**ABHD14B Abhydrolase domain containing 14B, Oryctolagus cuniculus**

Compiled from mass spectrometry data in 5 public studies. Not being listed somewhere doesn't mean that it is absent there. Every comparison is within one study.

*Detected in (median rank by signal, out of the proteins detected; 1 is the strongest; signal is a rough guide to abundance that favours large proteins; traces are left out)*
liver: no. 120 of 800 (3 studies, 96 to 200)
liver (Oryctolagus cuniculus with Rabbit haemorrhagic disease virus): no. 170 of 1200 (1 study)
seminal plasma: no. 120 of 460 (1 study)
heart left ventricle: no. 2600 of 4300 (1 study)